## PGAM1 (Phosphoglycerate mutase), Macaca mulatta

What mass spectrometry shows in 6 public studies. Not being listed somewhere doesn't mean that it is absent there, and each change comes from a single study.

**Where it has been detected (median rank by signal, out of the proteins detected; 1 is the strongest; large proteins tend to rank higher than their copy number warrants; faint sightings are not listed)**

  hypothalamus: rank 85 of 6100 (1 study)
  skeletal muscle: rank 50 of 2000 (1 study)
  dorsolateral prefrontal cortex: rank 43 of 1100 (1 study)
  pituitary gland: rank 140 of 7200 (1 study)
  superior temporal gyrus: rank 130 of 6000 (1 study)
  hippocampus: rank 140 of 5800 (1 study)
  frontal pole: rank 140 of 6000 (1 study)
  primary visual cortex: rank 65 of 1200 (1 study)
  supramarginal gyrus: rank 160 of 6200 (1 study)
  ovary: rank 140 of 4400 (1 study)
  facial skin: rank 120 of 3400 (1 study)
  entorhinal cortex: rank 78 of 1300 (1 study)
  fallopian tube: rank 180 of 6400 (1 study)
  skin of back: rank 170 of 5300 (1 study)
  ileocecum: rank 190 of 5300 (1 study)
  thymus: rank 220 of 6800 (1 study)
  spleen: rank 220 of 6400 (1 study)
  adrenal gland: rank 230 of 7100 (1 study)
  duodenum: rank 220 of 5900 (1 study)
  thyroid gland: rank 210 of 5000 (1 study)
  carotid artery: rank 200 of 4500 (1 study)
  aortic arch: rank 210 of 4800 (1 study)
  lung: rank 260 of 6200 (1 study)
  uterus: rank 230 of 4800 (1 study)
  cecum: rank 270 of 6500 (1 study)
  kidney: rank 260 of 5900 (1 study)
  femoral artery: rank 230 of 3500 (1 study)
  pancreas: rank 300 of 5300 (1 study)
  stomach: rank 340 of 6600 (1 study)
  femoral vein: rank 270 of 3300 (1 study)
  heart: rank 310 of 3300 (1 study)
  seminal plasma: rank 320 of 1600 (1 study)
  liver: rank 600 of 4900 (1 study)
  cerebrospinal fluid: rank 450 of 750 (1 study)

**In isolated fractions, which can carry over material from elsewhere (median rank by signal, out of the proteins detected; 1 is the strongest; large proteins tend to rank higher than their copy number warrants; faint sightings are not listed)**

  lens nucleus, water-insoluble fraction: rank 74 of 270 (1 study)
  amniotic fluid, depleted of abundant proteins: rank 280 of 1300 (1 study)

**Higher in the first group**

  gestation day 110 vs day 85 — albumin-depleted amniotic fluid from pregnant rhesus macaques — 1.3-fold (n=7)
  gestation day 135 vs day 85 — albumin-depleted amniotic fluid from pregnant rhesus macaques — 1.4-fold (n=7)

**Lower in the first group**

  water-insoluble vs water-soluble fraction, old — lens nucleus of female rhesus macaques — 2.8-fold (n=4)